# RAP1B, small monomeric GTPase, Macaca mulatta

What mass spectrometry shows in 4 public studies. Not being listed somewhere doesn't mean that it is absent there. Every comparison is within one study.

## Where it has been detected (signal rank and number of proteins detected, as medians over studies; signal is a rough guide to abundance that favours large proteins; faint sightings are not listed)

fallopian tube: rank 240 of 6400 (1 study)
carotid artery: rank 220 of 4500 (1 study)
femoral artery: rank 200 of 3500 (1 study)
femoral vein: rank 210 of 3300 (1 study)
ileocecum: rank 260 of 5300 (1 study)
hypothalamus: rank 300 of 6100 (1 study)
duodenum: rank 320 of 5900 (1 study)
pituitary gland: rank 380 of 7200 (1 study)
superior temporal gyrus: rank 390 of 6000 (1 study)
thyroid gland: rank 420 of 5000 (1 study)
frontal pole: rank 460 of 6000 (1 study)
dorsolateral prefrontal cortex: rank 210 of 1100 (1 study)
adrenal gland: rank 560 of 7100 (1 study)
supramarginal gyrus: rank 560 of 6200 (1 study)
liver: rank 600 of 4900 (1 study)
aortic arch: rank 600 of 4800 (1 study)
entorhinal cortex: rank 380 of 1300 (1 study)
stomach: rank 900 of 6600 (1 study)
hippocampus: rank 910 of 5800 (1 study)
skin of back: rank 1300 of 5300 (1 study)
pancreas: rank 1400 of 5300 (1 study)
seminal plasma: rank 800 of 1600 (1 study)
heart: rank 1800 of 3300 (1 study)
facial skin: rank 2100 of 3400 (1 study)

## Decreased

albumin-depleted amniotic fluid from pregnant rhesus macaques | gestation day 110 vs day 85 | 1.5x (n=7)
albumin-depleted amniotic fluid from pregnant rhesus macaques | gestation day 135 vs day 85 | 1.6x (n=7)